**Felis catus calcium/calmodulin-dependent protein kinase (CAMK2A)**

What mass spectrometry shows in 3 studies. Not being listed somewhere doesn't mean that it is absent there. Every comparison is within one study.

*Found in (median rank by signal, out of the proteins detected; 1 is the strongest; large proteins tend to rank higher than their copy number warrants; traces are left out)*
- brain	rank 98 of 1300 (1 study)
- skeletal muscle	rank 380 of 2100 (1 study)
- oocytes	rank 540 of 3200 (1 study)
- connective tissue	rank 440 of 1800 (1 study)